## Ras-related protein Rab-19 (Rab19) in Rattus norvegicus

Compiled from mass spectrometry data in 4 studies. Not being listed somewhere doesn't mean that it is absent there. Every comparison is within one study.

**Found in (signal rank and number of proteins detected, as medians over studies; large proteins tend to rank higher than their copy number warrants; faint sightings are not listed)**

  brain; rank 1800 of 2800 (1 study)
  medial amygdala; rank 2700 of 4500 (1 study)
  cultured neuronal cells; rank 3200 of 6300 (1 study)
  neurointermediate lobe of pituitary; rank 4900 of 7800 (1 study)